gna-1 (Guanine nucleotide-binding protein alpha-1 subunit) in Neurospora crassa [Q05425]

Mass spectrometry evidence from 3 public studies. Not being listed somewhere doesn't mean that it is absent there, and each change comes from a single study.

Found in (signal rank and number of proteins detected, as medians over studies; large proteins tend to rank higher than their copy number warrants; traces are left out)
- mycelium	no. 820 of 3600 (1 study)
- conidia	no. 880 of 3600 (1 study)
- cultured cells	no. 970 of 3200 (2 studies, 840 to 1100)